# Flavobacterium johnsoniae rpoA – DNA-directed RNA polymerase subunit alpha

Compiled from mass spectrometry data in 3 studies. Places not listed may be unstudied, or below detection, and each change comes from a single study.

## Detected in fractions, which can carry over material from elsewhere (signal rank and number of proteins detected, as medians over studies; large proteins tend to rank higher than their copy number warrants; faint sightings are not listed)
cultured cells, soluble fraction — #69 of 2400 (1 study)
cultured cells, membranes — #120 of 1700 (2 studies, 44 to 200)
cultured cells, culture medium — #270 of 1200 (1 study)
cultured cells, outer membrane — #440 of 1800 (1 study)